# Trypanosoma cruzi Cytochrome b5, putative (Tc00.1047053506773.44)

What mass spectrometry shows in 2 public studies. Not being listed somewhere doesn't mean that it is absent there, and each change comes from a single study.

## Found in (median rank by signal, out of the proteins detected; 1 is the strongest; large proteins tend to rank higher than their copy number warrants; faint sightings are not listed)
epimastigotes — rank 320 of 7500 (1 study)
cultured cells — rank 220 of 1900 (1 study)
trypomastigotes — rank 330 of 3400 (1 study)
amastigotes — rank 590 of 4700 (1 study)